**26S proteasome regulatory subunit 6B homolog (VIT_06s0004g08220) in Vitis vinifera**

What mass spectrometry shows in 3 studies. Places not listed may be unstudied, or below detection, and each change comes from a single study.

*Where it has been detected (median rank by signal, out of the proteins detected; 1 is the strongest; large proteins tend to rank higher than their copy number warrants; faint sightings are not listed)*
leaf petiole (Vitis vinifera with Grapevine red blotch virus); rank 300 of 4000 (1 study)
leaf petiole; rank 440 of 3900 (1 study)
berry skin; rank 330 of 1000 (1 study)
berry mesocarp; rank 400 of 1400 (1 study)
berry skin (Vitis vinifera with Vitis labrusca); rank 340 of 820 (1 study)
berry skin (Vitis vinifera with Vitis berlandieri with Vitis riparia); rank 380 of 1000 (1 study)
leaf (Vitis vinifera with Grapevine red blotch virus); rank 810 of 3000 (1 study)
leaf; rank 800 of 2900 (1 study)
young leaf (Vitis vinifera with Grapevine red blotch virus); rank 1100 of 2400 (1 study)
young leaf; rank 1200 of 2400 (1 study)